Bacillus subtilis murE (UDP-N-acetylmuramoyl-L-alanyl-D-glutamate--2,6-diaminopimelate ligase)

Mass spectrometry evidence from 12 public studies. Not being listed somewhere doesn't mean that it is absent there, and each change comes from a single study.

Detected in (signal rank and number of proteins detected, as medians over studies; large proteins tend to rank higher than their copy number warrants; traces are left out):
* pellicle biofilm; no. 400 of 2500 (1 study)
* spores and germinating cells; no. 380 of 1500 (1 study)
* cultured cells; no. 450 of 1700 (8 studies, middle half 370 to 560)
* spores; no. 570 of 1500 (2 studies, 490 to 640)

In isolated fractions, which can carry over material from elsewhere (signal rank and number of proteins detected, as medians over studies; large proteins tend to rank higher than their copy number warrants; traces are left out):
* cultured cells, soluble fraction; no. 240 of 1700 (1 study)

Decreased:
* 3% ethanol (60 min) vs untreated, in stressosome deletion strain — Bacillus subtilis PY79 cells with clean deletion of rsbRA-rsbS and all other stressosome components — 1.7x (n=3)
* 3% ethanol (60 min) vs untreated, in rsbRA/rsbS stop-codon strain — Bacillus subtilis PY79 cells with stop codons in rsbRA and rsbS and deletion of other stressosome components — 1.6x (n=3)